Sus scrofa NP_001231460.1 thioredoxin-dependent peroxide reductase, mitochondrial

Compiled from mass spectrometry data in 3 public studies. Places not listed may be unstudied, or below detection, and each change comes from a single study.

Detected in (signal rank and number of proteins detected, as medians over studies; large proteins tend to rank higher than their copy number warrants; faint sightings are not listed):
- heart: #160 of 1300 (2 studies, 140 to 180)
- skeletal muscle: #300 of 1800 (2 studies, 270 to 320)
- biceps femoris muscle: #220 of 910 (1 study)
- triceps brachii muscle: #240 of 950 (1 study)
- skeletal muscle (thigh): #350 of 1700 (1 study)
- skeletal muscle (upper arm): #360 of 1600 (1 study)
- muscle satellite cells: #510 of 2700 (1 study)

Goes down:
- DMD exon 52 deletion vs wild type, younger than 1 week — skeletal muscle of domestic pigs — 1.5× (n=4)